## Glycerol 2-dehydrogenase (NADP(+)) (GCY1), Candida albicans

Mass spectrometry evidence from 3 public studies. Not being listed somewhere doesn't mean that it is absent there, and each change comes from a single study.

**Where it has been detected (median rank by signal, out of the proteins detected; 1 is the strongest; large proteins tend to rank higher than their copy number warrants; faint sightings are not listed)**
cultured cells; no. 1000 of 3800 (2 studies, 230 to 1800)
bone marrow-derived macrophages (Mus musculus with Candida albicans); no. 2200 of 9300 (1 study)

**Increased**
YNB-NAG vs YNB minimal medium [Candida albicans SC5314 cells]: 1.9-fold (n=4)

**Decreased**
Spider medium vs YNB minimal medium [Candida albicans SC5314 cells]: 3.9-fold (n=4)